Endoplasmic reticulum transmembrane protein (5577227) in Aedes aegypti

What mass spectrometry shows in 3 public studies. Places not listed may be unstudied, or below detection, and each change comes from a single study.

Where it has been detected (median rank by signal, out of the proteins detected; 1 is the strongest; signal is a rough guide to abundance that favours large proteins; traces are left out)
Aag-2 cells (Aedes aegypti with Chikungunya virus)	no. 250 of 1300 (1 study)
Aag-2 cells	no. 340 of 1400 (1 study)
testis (Aedes aegypti with Wolbachia pipientis)	no. 520 of 2400 (1 study)
larva	no. 560 of 860 (1 study)

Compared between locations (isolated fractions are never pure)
Aedes aegypti; early embryo vs testis: quantified only in testis (n=3)